== yktA UPF0223 protein YktA in Bacillus subtilis ==

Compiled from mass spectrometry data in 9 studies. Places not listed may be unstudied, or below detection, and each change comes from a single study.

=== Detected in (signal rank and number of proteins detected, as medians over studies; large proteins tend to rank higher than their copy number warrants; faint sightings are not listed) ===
spores and germinating cells [#420 of 1500 (1 study)]
cultured cells [#640 of 1200 (3 studies, 490 to 800)]
spores [#780 of 1500 (2 studies, 690 to 870)]

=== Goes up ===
3% ethanol (60 min) vs untreated, in rsbRA/rsbS stop-codon strain [Bacillus subtilis PY79 cells with stop codons in rsbRA and rsbS and deletion of other stressosome components]: quantified only in Stop ethanol (n=3)
32 h vs 8 h of biofilm growth [pellicle biofilm of Bacillus subtilis NCIB 3610]: 2.3-fold (n=3)

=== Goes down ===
75 g/L surfactin (10 min) vs untreated [Bacillus subtilis strain 168 (KM0) cells grown in mineral salt medium]: 2-fold (n=3)
moderate high-pressure superdormant spores vs initial dormant spores [spores of Bacillus subtilis strain PS533]: 3.3-fold (n=4)